== Sus scrofa XP_020943699.1 (eukaryotic translation initiation factor 3 subunit C) ==

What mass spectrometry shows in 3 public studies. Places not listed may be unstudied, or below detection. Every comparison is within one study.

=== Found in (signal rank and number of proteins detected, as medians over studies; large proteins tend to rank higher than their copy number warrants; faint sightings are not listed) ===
- muscle satellite cells; rank 810 of 2700 (1 study)
- heart; rank 720 of 1700 (1 study)
- skeletal muscle (thigh); rank 850 of 1700 (1 study)
- skeletal muscle (upper arm); rank 840 of 1600 (1 study)
- skeletal muscle; rank 940 of 1800 (2 studies, 720 to 1200)